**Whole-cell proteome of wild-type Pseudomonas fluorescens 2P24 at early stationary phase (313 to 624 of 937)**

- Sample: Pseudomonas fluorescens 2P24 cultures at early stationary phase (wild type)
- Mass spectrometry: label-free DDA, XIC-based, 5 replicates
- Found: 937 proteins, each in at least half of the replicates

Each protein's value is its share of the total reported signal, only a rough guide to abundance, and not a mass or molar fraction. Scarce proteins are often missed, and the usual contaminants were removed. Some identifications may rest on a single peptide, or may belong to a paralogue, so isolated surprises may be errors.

313. 2735115520, Genome1_01773 deaD ATP-dependent RNA helicase DeaD — 620 ppm
314. 2735115654, Genome1_01907 oxygen-independent coproporphyrinogen-3 oxidase — 620 ppm
315. 2735118818, Genome1_05071 methyl-accepting chemotaxis protein — 620 ppm
316. 2735116168, Genome1_02421 hppD 4-hydroxyphenylpyruvate dioxygenase — 620 ppm
317. 2735117749, Genome1_04002 methyl-accepting chemotaxis sensory transducer with Cache sensor — 620 ppm
318. 2735118744, Genome1_04997 Methyl-accepting chemotaxis protein — 620 ppm
319. 2735113750, Genome1_00002 dnaN DNA polymerase III beta subunit — 610 ppm
320. 2735116529, Genome1_02782 cyclohexadienyl dehydratase — 610 ppm, seen in 4 of 5
321. 2735114633, Genome1_00886 hflB membrane protease FtsH catalytic subunit — 610 ppm
322. 2735114799, Genome1_01052 hisS histidyl-tRNA synthetase — 610 ppm
323. 2735114722, Genome1_00975 yhbH sigma 54 modulation protein — 610 ppm, seen in 4 of 5
324. 2735116240, Genome1_02493 methyl-accepting chemotaxis protein — 600 ppm
325. 2735114382, Genome1_00634 hisZ ATP phosphoribosyltransferase regulatory subunit — 600 ppm
326. 2735114302, Genome1_00554 methyl-accepting chemotaxis protein — 590 ppm
327. 2735115818, Genome1_02071 lon-2 ATP-dependent proteinase. Serine peptidase. MEROPS family S16 — 590 ppm
328. 2735116786, Genome1_03039 acetyl-CoA C-acetyltransferase — 590 ppm
329. 2735114179, Genome1_00431 pctC methyl-accepting chemotaxis sensory transducer with Cache sensor — 590 ppm
330. 2735116707, Genome1_02960 Methyl-accepting chemotaxis protein (MCP) signalling domain-containing protein — 590 ppm
331. 2735116586, Genome1_02839 methyl-accepting chemotaxis sensory transducer with Cache sensor — 590 ppm
332. 2735119572, Genome1_05825 Methyl-accepting chemotaxis protein — 590 ppm
333. 2735115050, Genome1_01303 braC L-leucine-binding protein /L-isoleucine-binding protein /L-valine-binding protein — 590 ppm
334. 2735116176, Genome1_02429 methyl-accepting chemotaxis protein — 590 ppm
335. 2735113995, Genome1_00247 methyl-accepting chemotaxis sensory transducer with Cache sensor — 590 ppm
336. 2735118752, Genome1_05005 methyl-accepting chemotaxis sensory transducer with Pas/Pac sensor — 590 ppm
337. 2735118741, Genome1_04994 methyl-accepting chemotaxis sensory transducer with Cache sensor — 590 ppm
338. 2735114384, Genome1_00636 Methyl-accepting chemotaxis protein — 590 ppm
339. 2735114655, Genome1_00908 methyl-accepting chemotaxis protein — 590 ppm
340. 2735117099, Genome1_03352 methyl-accepting chemotaxis sensory transducer with Pas/Pac sensor — 590 ppm
341. 2735114206, Genome1_00458 opgH membrane glycosyltransferase — 590 ppm
342. 2735119123, Genome1_05376 RNA polymerase Rpb1 domain 5 — 580 ppm
343. 2735118243, Genome1_04496 alaS alanyl-tRNA synthetase — 580 ppm
344. 2735119718, Genome1_05971 atpG ATP synthase F1 subcomplex gamma subunit — 580 ppm
345. 2735114452, Genome1_00704 Uncharacterized iron-regulated membrane protein — 580 ppm, seen in 4 of 5
346. 2735115227, Genome1_01480 Beta-barrel assembly machine subunit BamC — 580 ppm
347. 2735114736, Genome1_00989 murA UDP-N-acetylglucosamine 1-carboxyvinyltransferase — 570 ppm
348. 2735118519, Genome1_04772 pepA aminopeptidase A. Metallo peptidase. MEROPS family M17 — 570 ppm
349. 2735115578, Genome1_01831 MbtH protein — 570 ppm
350. 2735117168, Genome1_03421 amino acid adenylation domain-containing protein — 560 ppm
351. 2735113795, Genome1_00047 algB Two-component response regulator AlgB — 560 ppm
352. 2735119715, Genome1_05968 glmU UDP-N-acetylglucosamine pyrophosphorylase /glucosamine-1-phosphate N-acetyltransferase — 560 ppm
353. 2735116224, Genome1_02477 hydrogen cyanide synthase HcnC — 550 ppm
354. 2735116465, Genome1_02718 molybdopterin molybdochelatase — 550 ppm, seen in 4 of 5
355. 2735116491, Genome1_02744 hypothetical protein — 550 ppm
356. 2735115059, Genome1_01312 arcC carbamate kinase — 550 ppm
357. 2735115126, Genome1_01379 rapA ATP-dependent helicase HepA — 550 ppm
358. 2735118926, Genome1_05179 UDP-2-acetamido-2-deoxy-ribo-hexuluronate aminotransferase — 540 ppm
359. 2735117903, Genome1_04156 etfA-2 electron transfer flavoprotein alpha subunit apoprotein — 540 ppm
360. 2735114640, Genome1_00893 nusA NusA antitermination factor — 540 ppm
361. 2735117840, Genome1_04093 ABC-type Zn uptake system ZnuABC Zn-binding component ZnuA — 530 ppm
362. 2735119483, Genome1_05736 lsfA 1-Cys peroxiredoxin — 520 ppm
363. 2735114587, Genome1_00839 pyruvate dehydrogenase E1 component — 520 ppm, seen in 3 of 5
364. 2735114922, Genome1_01175 pyrG CTP synthase — 520 ppm
365. 2735115846, Genome1_02099 methylglutaconyl-CoA hydratase — 520 ppm
366. 2735117534, Genome1_03787 clpA ATP-dependent Clp protease ATP-binding subunit ClpA — 520 ppm
367. 2735114231, Genome1_00483 argS arginyl-tRNA synthetase — 510 ppm, seen in 4 of 5
368. 2735118925, Genome1_05178 UDP-GlcNAc3NAcA epimerase — 510 ppm
369. 2735117551, Genome1_03804 nuoC NADH dehydrogenase subunit C /NADH dehydrogenase subunit D — 500 ppm
370. 2735119104, Genome1_05357 rpsQ SSU ribosomal protein S17P — 500 ppm, seen in 4 of 5
371. 2735117718, Genome1_03971 accD acetyl-CoA carboxylase carboxyltransferase subunit alpha — 500 ppm
372. 2735114791, Genome1_01044 hscA Chaperone protein HscA — 500 ppm, seen in 3 of 5
373. 2735115669, Genome1_01922 cytochrome c oxidase cbb3-type subunit 2 — 500 ppm
374. 2735114000, Genome1_00252 transcriptional regulator GntR family — 480 ppm, seen in 3 of 5
375. 2735118946, Genome1_05199 amn AMP nucleosidase — 480 ppm
376. 2735119725, Genome1_05978 parB chromosome segregation DNA-binding protein — 480 ppm, seen in 4 of 5
377. 2735119202, Genome1_05455 lysine 2-monooxygenase — 480 ppm
378. 2735117795, Genome1_04048 non-ribosomal peptide synthase domain TIGR01720 — 470 ppm
379. 2735114787, Genome1_01040 iscS cysteine desulfurase IscS — 470 ppm
380. 2735114174, Genome1_00426 glgP starch phosphorylase — 470 ppm
381. 2735115087, Genome1_01340 eda 2-keto-3-deoxy-phosphogluconate aldolase — 470 ppm, seen in 3 of 5
382. 2735119551, Genome1_05804 argH argininosuccinate lyase — 470 ppm
383. 2735118654, Genome1_04907 maleylacetoacetate isomerase — 460 ppm
384. 2735118609, Genome1_04862 ubiquinol-cytochrome c reductase cytochrome c1 subunit — 460 ppm
385. 2735119337, Genome1_05590 Polyisoprenoid-binding protein YceI — 460 ppm
386. 2735116788, Genome1_03041 acetyl-CoA synthetase — 460 ppm
387. 2735119179, Genome1_05432 LPS-assembly protein — 460 ppm
388. 2735117631, Genome1_03884 glnS glutaminyl-tRNA synthetase — 460 ppm
389. 2735118125, Genome1_04378 rdgC recombination associated protein RdgC — 450 ppm
390. 2735119720, Genome1_05973 atpH ATP synthase F1 subcomplex delta subunit — 450 ppm
391. 2735117740, Genome1_03993 gltX glutamyl-tRNA synthetase — 440 ppm
392. 2735117550, Genome1_03803 nuoB NADH dehydrogenase subunit B — 440 ppm, seen in 4 of 5
393. 2735115502, Genome1_01755 aroG 3-deoxy-D-arabinoheptulosonate-7-phosphate synthase — 440 ppm, seen in 4 of 5
394. 2735114647, Genome1_00900 Zein-binding — 440 ppm
395. 2735114812, Genome1_01065 guaA GMP synthase (glutamine-hydrolyzing) — 440 ppm
396. 2735115085, Genome1_01338 zwf glucose-6-phosphate 1-dehydrogenase — 430 ppm
397. 2735118847, Genome1_05100 rpsT SSU ribosomal protein S20P — 430 ppm, seen in 4 of 5
398. 2735114912, Genome1_01165 yaeT Beta-barrel assembly machine subunit BamA — 430 ppm
399. 2735118980, Genome1_05233 glutamate-5-semialdehyde dehydrogenase — 420 ppm
400. 2735118620, Genome1_04873 hypothetical protein — 420 ppm, seen in 4 of 5
401. 2735118088, Genome1_04341 apeB aspartyl aminopeptidase — 420 ppm
402. 2735119567, Genome1_05820 glnK nitrogen regulatory protein P-II family — 420 ppm
403. 2735115267, Genome1_01520 UPF0271 protein — 420 ppm
404. 2735119085, Genome1_05338 uvrA Excinuclease ABC subunit A — 420 ppm
405. 2735119331, Genome1_05584 ahcY adenosylhomocysteinase — 420 ppm, seen in 4 of 5
406. 2735114472, Genome1_00724 purD phosphoribosylamine--glycine ligase — 420 ppm
407. 2735118782, Genome1_05035 Pentapeptide repeat-containing protein — 410 ppm
408. 2735119634, Genome1_05887 type VI secretion system protein ImpL — 410 ppm
409. 2735117826, Genome1_04079 Xaa-Pro aminopeptidase — 410 ppm
410. 2735115649, Genome1_01902 hypothetical protein — 410 ppm
411. 2735117060, Genome1_03313 universal stress protein E — 410 ppm, seen in 4 of 5
412. 2735114219, Genome1_00471 ubiE demethylmenaquinone methyltransferase /2-octaprenyl-6-methoxy-1 4-benzoquinone methylase — 410 ppm
413. 2735117800, Genome1_04053 Putative sterol carrier protein — 400 ppm
414. 2735118586, Genome1_04839 ftsZ cell division protein FtsZ — 400 ppm
415. 2735116170, Genome1_02423 Predicted oxidoreductase — 400 ppm, seen in 4 of 5
416. 2735115800, Genome1_02053 hypothetical protein — 400 ppm
417. 2735119214, Genome1_05467 PA0506 hypothetical protein — 400 ppm
418. 2735118539, Genome1_04792 phospholipase/carboxylesterase — 400 ppm
419. 2735118399, Genome1_04652 hypothetical protein — 400 ppm
420. 2735118856, Genome1_05109 fklB FKBP-type peptidyl-prolyl cis-trans isomerase FklB — 400 ppm
421. 2735117078, Genome1_03331 amidase — 390 ppm, seen in 4 of 5
422. 2735117872, Genome1_04125 AAA domain-containing protein — 390 ppm
423. 2735114675, Genome1_00928 dipeptide transport system substrate-binding protein — 390 ppm
424. 2735115670, Genome1_01923 ccoN-1 cytochrome c oxidase cbb3-type subunit 1 — 390 ppm, seen in 4 of 5
425. 2735115419, Genome1_01672 Phosphoglycerol transferase MdoB — 390 ppm, seen in 4 of 5
426. 2735119127, Genome1_05380 ribosomal protein L7/L12 — 390 ppm
427. 2735114387, Genome1_00639 rnr RNAse R — 390 ppm
428. 2735114871, Genome1_01124 Outer membrane protein OmpA — 390 ppm
429. 2735118404, Genome1_04657 glutathione S-transferase — 390 ppm
430. 2735117630, Genome1_03883 cysS cysteinyl-tRNA synthetase — 380 ppm
431. 2735114780, Genome1_01033 secD preprotein translocase subunit SecD — 380 ppm
432. 2735117533, Genome1_03786 infA bacterial translation initiation factor 1 (bIF-1) — 380 ppm
433. 2735118972, Genome1_05225 dacA penicillin-binding protein 6. Serine peptidase. MEROPS family S11 — 380 ppm
434. 2735115686, Genome1_01939 fadB short chain enoyl-CoA hydratase /3-hydroxyacyl-CoA dehydrogenase — 380 ppm
435. 2735119595, Genome1_05848 rpmB LSU ribosomal protein L28P — 380 ppm
436. 2735115226, Genome1_01479 dihydrodipicolinate synthase — 380 ppm
437. 2735119186, Genome1_05439 PrkA AAA domain-containing protein — 380 ppm
438. 2735117611, Genome1_03864 thrS threonyl-tRNA synthetase — 370 ppm
439. 2735119160, Genome1_05413 trpC indole-3-glycerol phosphate synthase — 370 ppm
440. 2735118585, Genome1_04838 lpxC UDP-3-O-[3-hydroxymyristoyl] N-acetylglucosamine deacetylase — 370 ppm
441. 2735118844, Genome1_05097 ileS Isoleucyl-tRNA synthetase — 370 ppm, seen in 4 of 5
442. 2735119083, Genome1_05336 ssb single-strand binding protein — 370 ppm
443. 2735113872, Genome1_00124 Biotin carboxylase C-terminal domain-containing protein — 370 ppm
444. 2735118688, Genome1_04941 cysN adenylylsulfate kinase /sulfate adenylyltransferase subunit 1 — 370 ppm
445. 2735117396, Genome1_03649 Acyl transferase domain-containing protein — 370 ppm, seen in 4 of 5
446. 2735118587, Genome1_04840 ftsA cell division protein FtsA — 370 ppm
447. 2735115565, Genome1_01818 Protein N-acetyltransferase RimJ/RimL family — 360 ppm
448. 2735115715, Genome1_01968 phospholipid-binding lipoprotein MlaA — 360 ppm, seen in 4 of 5
449. 2735118344, Genome1_04597 glycerol kinase — 360 ppm
450. 2735113893, Genome1_00145 prlC oligopeptidase A Metallo peptidase. MEROPS family M03A — 360 ppm
451. 2735118849, Genome1_05102 proB glutamate 5-kinase — 360 ppm
452. 2735117632, Genome1_03885 ppiB peptidyl-prolyl cis-trans isomerase B (cyclophilin B) — 360 ppm, seen in 4 of 5
453. 2735118430, Genome1_04683 fumB fumarase class I homodimeric — 360 ppm
454. 2735113969, Genome1_00221 hypothetical protein — 360 ppm, seen in 3 of 5
455. 2735114903, Genome1_01156 map methionine aminopeptidase type I — 360 ppm
456. 2735118827, Genome1_05080 bamD Beta-barrel assembly machine subunit BamD — 360 ppm
457. 2735118405, Genome1_04658 argJ glutamate N-acetyltransferase — 360 ppm
458. 2735114203, Genome1_00455 pip prolyl aminopeptidase Serine peptidase. MEROPS family S33 — 350 ppm, seen in 4 of 5
459. 2735115417, Genome1_01670 cytochrome c-type biogenesis protein CcmH — 350 ppm
460. 2735115664, Genome1_01917 ccoO2 cytochrome c oxidase cbb3-type subunit 2 — 350 ppm, seen in 4 of 5
461. 2735115653, Genome1_01906 anr transcriptional regulator Crp/Fnr family — 350 ppm
462. 2735119026, Genome1_05279 hypothetical protein — 350 ppm, seen in 4 of 5
463. 2735115268, Genome1_01521 sensor histidine kinase inhibitor KipI family — 340 ppm
464. 2735118952, Genome1_05205 hemL glutamate-1-semialdehyde 2 1-aminomutase — 340 ppm
465. 2735115355, Genome1_01608 phhA Phenylalanine 4-hydroxylase — 340 ppm, seen in 4 of 5
466. 2735115819, Genome1_02072 peptidyl-prolyl cis-trans isomerase D — 340 ppm
467. 2735118258, Genome1_04511 acsA1 acetyl-coenzyme A synthetase — 340 ppm
468. 2735115891, Genome1_02144 porphobilinogen synthase — 330 ppm
469. 2735114935, Genome1_01188 rpoS RNA polymerase sigma 38 subunit RpoS — 330 ppm
470. 2735119545, Genome1_05798 algQ regulator of RpoD Rsd/AlgQ — 330 ppm
471. 2735118491, Genome1_04744 purT formate-dependent phosphoribosylglycinamide formyltransferase — 330 ppm
472. 2735114920, Genome1_01173 accA acetyl-CoA carboxylase carboxyltransferase subunit alpha — 320 ppm
473. 2735113950, Genome1_00202 gcdH glutaryl-CoA dehydrogenase — 320 ppm
474. 2735116785, Genome1_03038 hypothetical protein — 320 ppm
475. 2735119025, Genome1_05278 phage shock protein A (PspA) family protein — 320 ppm
476. 2735119602, Genome1_05855 pyrE orotate phosphoribosyltransferase — 320 ppm, seen in 4 of 5
477. 2735114346, Genome1_00598 thiC hydroxymethylpyrimidine synthase — 320 ppm
478. 2735114874, Genome1_01127 ppc Phosphoenolpyruvate carboxylase type 1 — 320 ppm, seen in 4 of 5
479. 2735115364, Genome1_01617 3-oxoacyl-[acyl-carrier-protein] synthase-3 — 320 ppm
480. 2735115908, Genome1_02161 putative iron-dependent peroxidase — 310 ppm, seen in 4 of 5
481. 2735119598, Genome1_05851 coaBC Phosphopantothenate-cysteine ligase /Phosphopantothenoylcysteine decarboxylase — 310 ppm
482. 2735118078, Genome1_04331 alc allantoicase — 310 ppm
483. 2735118614, Genome1_04867 tas Predicted oxidoreductase — 310 ppm
484. 2735117165, Genome1_03418 Taurine dioxygenase alpha-ketoglutarate-dependent — 310 ppm
485. 2735115842, Genome1_02095 Murein tripeptide amidase MpaA — 300 ppm
486. 2735118254, Genome1_04507 hisP L-arginine ABC transporter ATP-binding protein /L-ornithine ABC transporter ATP-binding protein — 300 ppm
487. 2735115219, Genome1_01472 mucD serine protease Do — 300 ppm, seen in 4 of 5
488. 2735114779, Genome1_01032 yajC protein translocase subunit yajC — 290 ppm, seen in 4 of 5
489. 2735119635, Genome1_05888 type VI secretion system protein ImpK — 290 ppm
490. 2735115523, Genome1_01776 htpX Heat shock protein. Metallo peptidase. MEROPS family M48B — 290 ppm
491. 2735114697, Genome1_00950 gatB aspartyl/glutamyl-tRNA(Asn/Gln) amidotransferase subunit B — 290 ppm
492. 2735115857, Genome1_02110 carboxyvinyl-carboxyphosphonate phosphorylmutase — 290 ppm, seen in 4 of 5
493. 2735113975, Genome1_00227 gabT-2 5-aminovalerate transaminase — 290 ppm, seen in 4 of 5
494. 2735119247, Genome1_05500 cold-shock DNA-binding protein family — 290 ppm
495. 2735114307, Genome1_00559 putP sodium/proline symporter — 290 ppm
496. 2735115229, Genome1_01482 purC phosphoribosylaminoimidazole-succinocarboxamide synthase — 290 ppm
497. 2735115035, Genome1_01288 outer membrane lipoprotein SlyB — 290 ppm
498. 2735118779, Genome1_05032 hypothetical protein — 280 ppm
499. 2735117064, Genome1_03317 universal stress protein E — 280 ppm
500. 2735119187, Genome1_05440 putative serine protein kinase PrkA — 280 ppm
501. 2735113752, Genome1_00004 gyrB DNA gyrase subunit B — 270 ppm, seen in 4 of 5
502. 2735116133, Genome1_02386 methyl-accepting chemotaxis protein — 270 ppm, seen in 4 of 5
503. 2735114625, Genome1_00878 dnaJ molecular chaperone DnaJ — 270 ppm
504. 2735119594, Genome1_05847 rpmG LSU ribosomal protein L33P — 270 ppm, seen in 4 of 5
505. 2735118279, Genome1_04532 glycerophosphoryl diester phosphodiesterase — 260 ppm
506. 2735118406, Genome1_04659 secA protein translocase subunit secA — 260 ppm
507. 2735119228, Genome1_05481 glcB malate synthase — 260 ppm
508. 2735115282, Genome1_01535 beta-ketodecanoyl-[acyl-carrier-protein] synthase — 260 ppm
509. 2735118590, Genome1_04843 murC UDP-N-acetylmuramate--L-alanine ligase — 260 ppm
510. 2735115201, Genome1_01454 Enoyl-CoA hydratase/carnithine racemase — 260 ppm, seen in 4 of 5
511. 2735114838, Genome1_01091 v1g225948 homoserine dehydrogenase — 260 ppm
512. 2735119000, Genome1_05253 ppa inorganic pyrophosphatase — 260 ppm, seen in 4 of 5
513. 2735118630, Genome1_04883 cytochrome bo3 quinol oxidase subunit 1 apoprotein — 250 ppm
514. 2735114901, Genome1_01154 dapC succinyldiaminopimelate aminotransferase apoenzyme — 250 ppm, seen in 4 of 5
515. 2735118859, Genome1_05112 Predicted ATP-dependent protease — 250 ppm
516. 2735118159, Genome1_04412 hypothetical protein — 250 ppm
517. 2735114683, Genome1_00936 roxR two component transcriptional regulator Fis family — 250 ppm
518. 2735114733, Genome1_00986 ttg2D phospholipid transport system substrate-binding protein — 250 ppm
519. 2735117000, Genome1_03253 xylA D-xylose isomerase — 250 ppm, seen in 3 of 5
520. 2735114738, Genome1_00991 hisD histidinol dehydrogenase — 250 ppm
521. 2735118356, Genome1_04609 hypothetical protein — 250 ppm, seen in 4 of 5
522. 2735116776, Genome1_03029 Uncharacterized protein YcsI UPF0317 family — 250 ppm
523. 2735115924, Genome1_02177 scoB 3-oxoacid CoA-transferase subunit B — 250 ppm, seen in 3 of 5
524. 2735113862, Genome1_00114 Predicted lipid-binding transport protein Tim44 family — 250 ppm
525. 2735115683, Genome1_01936 uup ATP-binding cassette subfamily F uup — 250 ppm
526. 2735116913, Genome1_03166 tpx thiol peroxidase (atypical 2-Cys peroxiredoxin) — 250 ppm
527. 2735116163, Genome1_02416 hypothetical protein — 240 ppm
528. 2735118956, Genome1_05209 phosphate starvation-inducible protein PhoH — 240 ppm, seen in 4 of 5
529. 2735119509, Genome1_05762 HlyD family secretion protein — 240 ppm
530. 2735115443, Genome1_01696 Pyrroloquinoline quinone (PQQ) biosynthesis protein C — 240 ppm
531. 2735118172, Genome1_04425 relA GTP pyrophosphokinase — 240 ppm
532. 2735117528, Genome1_03781 lolA outer membrane lipoprotein carrier protein — 240 ppm
533. 2735118085, Genome1_04338 minD septum site-determining protein MinD — 240 ppm, seen in 4 of 5
534. 2735117716, Genome1_03969 DedD protein — 230 ppm
535. 2735114739, Genome1_00992 hisC1 histidinol phosphate aminotransferase apoenzyme — 230 ppm, seen in 4 of 5
536. 2735118923, Genome1_05176 lipopolysaccharide transport system ATP-binding protein — 230 ppm, seen in 4 of 5
537. 2735119600, Genome1_05853 algC phosphomannomutase — 220 ppm
538. 2735114636, Genome1_00889 tpiA triosephosphate isomerase — 220 ppm
539. 2735116475, Genome1_02728 respiratory nitrate reductase alpha subunit — 220 ppm
540. 2735117842, Genome1_04095 acnD aconitase /2-methylcitrate dehydratase (trans-methylaconitate-forming) — 220 ppm
541. 2735117843, Genome1_04096 prpC citrate synthase /2-methylcitrate synthase — 220 ppm
542. 2735118918, Genome1_05171 Glycosyltransferase involved in cell wall bisynthesis — 220 ppm, seen in 4 of 5
543. 2735119087, Genome1_05340 katA catalase — 220 ppm, seen in 4 of 5
544. 2735116012, Genome1_02265 ppiC-2 peptidyl-prolyl cis-trans isomerase C — 220 ppm, seen in 3 of 5
545. 2735117844, Genome1_04097 prpB methylisocitrate lyase — 220 ppm
546. 2735119500, Genome1_05753 2-octaprenyl-6-methoxyphenol hydroxylase /2-octaprenyl-3-methyl-6-methoxy-1 4-benzoquinol hydroxylase — 220 ppm
547. 2735118719, Genome1_04972 lipid A 3-O-deacylase — 220 ppm
548. 2735115352, Genome1_01605 Nitroreductase — 220 ppm, seen in 4 of 5
549. 2735118251, Genome1_04504 astA arginine succinyltransferase — 210 ppm
550. 2735113819, Genome1_00071 NADPH2:quinone reductase — 210 ppm, seen in 3 of 5
551. 2735119529, Genome1_05782 hemB porphobilinogen synthase — 210 ppm
552. 2735119640, Genome1_05893 tssB type VI secretion system protein ImpB — 210 ppm
553. 2735113899, Genome1_00151 alanine or glycine:cation symporter AGCS family — 210 ppm, seen in 4 of 5
554. 2735119398, Genome1_05651 thiosulfate/3-mercaptopyruvate sulfurtransferase — 210 ppm, seen in 4 of 5
555. 2735119370, Genome1_05623 pyrB aspartate carbamoyltransferase — 210 ppm
556. 2735116480, Genome1_02733 peptidyl-prolyl cis-trans isomerase C — 210 ppm
557. 2735118302, Genome1_04555 hypothetical protein — 210 ppm
558. 2735114712, Genome1_00965 pmbA microcin-processing peptidase 1. Unknown type peptidase. MEROPS family U62 — 200 ppm, seen in 4 of 5
559. 2735114872, Genome1_01125 protein of unknown function (DUF4398) — 200 ppm, seen in 4 of 5
560. 2735119340, Genome1_05593 monoamine oxidase — 200 ppm, seen in 4 of 5
561. 2735114664, Genome1_00917 speC ornithine decarboxylase — 200 ppm
562. 2735118255, Genome1_04508 aotM L-arginine ABC transporter membrane protein /L-ornithine ABC transporter membrane protein — 200 ppm, seen in 4 of 5
563. 2735117395, Genome1_03648 trans-AT polyketide synthase acyltransferase and oxidoreductase domain-containing protein — 200 ppm, seen in 4 of 5
564. 2735118257, Genome1_04510 aotJ L-arginine-binding protein /L-ornithine-binding protein — 200 ppm, seen in 4 of 5
565. 2735118183, Genome1_04436 arsenate reductase — 200 ppm
566. 2735117552, Genome1_03805 nuoE NADH dehydrogenase subunit E — 200 ppm
567. 2735115149, Genome1_01402 multidrug efflux pump — 200 ppm
568. 2735115435, Genome1_01688 hypothetical protein — 200 ppm
569. 2735117960, Genome1_04213 glutathione S-transferase — 200 ppm, seen in 4 of 5
570. 2735118421, Genome1_04674 MoxR-like ATPase — 200 ppm
571. 2735114082, Genome1_00334 uncharacterized protein — 200 ppm
572. 2735114543, Genome1_00795 mmsB 3-hydroxyisobutyrate dehydrogenase — 200 ppm, seen in 4 of 5
573. 2735117163, Genome1_03416 diaminobutyrate aminotransferase apoenzyme — 190 ppm
574. 2735117614, Genome1_03867 Peptidase inhibitor I78 family protein — 190 ppm
575. 2735116195, Genome1_02448 dihydrolipoamide dehydrogenase — 190 ppm, seen in 3 of 5
576. 2735119150, Genome1_05403 argC1 N-acetyl-gamma-glutamyl-phosphate reductase — 190 ppm, seen in 4 of 5
577. 2735115925, Genome1_02178 scoA 3-oxoacid CoA-transferase subunit A — 190 ppm
578. 2735119051, Genome1_05304 Uncharacterized lipoprotein YbaY — 190 ppm, seen in 4 of 5
579. 2735118516, Genome1_04769 lepA GTP-binding protein LepA — 190 ppm
580. 2735114681, Genome1_00934 Predicted secreted protein — 190 ppm
581. 2735113871, Genome1_00123 Carbamoyl-phosphate synthase L chain ATP binding domain — 190 ppm, seen in 4 of 5
582. 2735116937, Genome1_03190 qedH alcohol dehydrogenase (cytochrome c) — 190 ppm, seen in 4 of 5
583. 2735118119, Genome1_04372 hypothetical protein — 190 ppm, seen in 4 of 5
584. 2735114937, Genome1_01190 mutS DNA mismatch repair protein MutS — 180 ppm
585. 2735114345, Genome1_00597 outer membrane protein — 180 ppm
586. 2735119554, Genome1_05807 TIGR02647 family protein — 180 ppm
587. 2735119608, Genome1_05861 gmk guanylate kinase — 180 ppm, seen in 4 of 5
588. 2735119639, Genome1_05892 type VI secretion system protein ImpA — 180 ppm
589. 2735117786, Genome1_04039 Formylglycine-generating enzyme required for sulfatase activity contains SUMF1/FGE domain — 180 ppm, seen in 4 of 5
590. 2735115659, Genome1_01912 cytochrome c oxidase accessory protein FixG — 180 ppm, seen in 3 of 5
591. 2735115370, Genome1_01623 fleQ sigma-54 specific transcriptional regulator flagellar regulatory protein A — 180 ppm, seen in 4 of 5
592. 2735119336, Genome1_05589 rhlE1 ATP-dependent RNA helicase RhlE — 180 ppm, seen in 3 of 5
593. 2735118246, Genome1_04499 astE succinylglutamate desuccinylase — 180 ppm, seen in 4 of 5
594. 2735115854, Genome1_02107 liuR transcriptional regulator MerR family — 180 ppm
595. 2735117913, Genome1_04166 glutathione S-transferase — 180 ppm
596. 2735117605, Genome1_03858 ihfA integration host factor subunit alpha — 180 ppm
597. 2735115037, Genome1_01290 cysteine synthase A — 180 ppm, seen in 3 of 5
598. 2735114156, Genome1_00408 ctpA carboxyl-terminal processing protease — 180 ppm
599. 2735117145, Genome1_03398 phosphonate transport system substrate-binding protein — 180 ppm
600. 2735118326, Genome1_04579 hypothetical protein — 180 ppm
601. 2735115399, Genome1_01652 two-component system chemotaxis family sensor kinase CheA — 170 ppm
602. 2735118735, Genome1_04988 hypothetical protein — 170 ppm
603. 2735113945, Genome1_00197 succinyl-CoA:acetate CoA-transferase — 170 ppm, seen in 3 of 5
604. 2735115652, Genome1_01905 apt adenine phosphoribosyltransferase — 170 ppm, seen in 4 of 5
605. 2735119399, Genome1_05652 hypothetical protein — 170 ppm, seen in 4 of 5
606. 2735114050, Genome1_00302 ilvA-2 L-threonine ammonia-lyase — 170 ppm
607. 2735116299, Genome1_02552 Nucleotide-binding universal stress protein UspA family — 170 ppm
608. 2735116476, Genome1_02729 respiratory nitrate reductase alpha subunit — 170 ppm, seen in 3 of 5
609. 2735118737, Genome1_04990 enoyl-[acyl-carrier protein] reductase / trans-2-enoyl-CoA reductase (NAD+) — 160 ppm, seen in 4 of 5
610. 2735114642, Genome1_00895 rbfA ribosome-binding factor A — 160 ppm, seen in 3 of 5
611. 2735118781, Genome1_05034 hypothetical protein — 160 ppm
612. 2735116781, Genome1_03034 Enoyl-CoA hydratase/carnithine racemase — 160 ppm, seen in 4 of 5
613. 2735119343, Genome1_05596 amino acid ABC transporter substrate-binding protein PAAT family — 160 ppm
614. 2735115690, Genome1_01943 hypothetical protein — 160 ppm, seen in 4 of 5
615. 2735115557, Genome1_01810 hypothetical protein — 160 ppm
616. 2735119095, Genome1_05348 rpmD LSU ribosomal protein L30P — 160 ppm
617. 2735114057, Genome1_00309 protein of unknown function (DUF4399) — 160 ppm, seen in 4 of 5
618. 2735115529, Genome1_01782 hypothetical protein — 160 ppm, seen in 4 of 5
619. 2735118603, Genome1_04856 hypothetical protein — 160 ppm
620. 2735115086, Genome1_01339 6-phosphogluconolactonase — 160 ppm, seen in 4 of 5
621. 2735115524, Genome1_01777 alaA alanine-synthesizing transaminase — 160 ppm
622. 2735118515, Genome1_04768 lepB signal peptidase I Serine peptidase. MEROPS family S26A — 160 ppm, seen in 4 of 5
623. 2735114626, Genome1_00879 dapB dihydrodipicolinate reductase — 160 ppm, seen in 3 of 5
624. 2735113773, Genome1_00025 Subtilase family protein — 150 ppm, seen in 4 of 5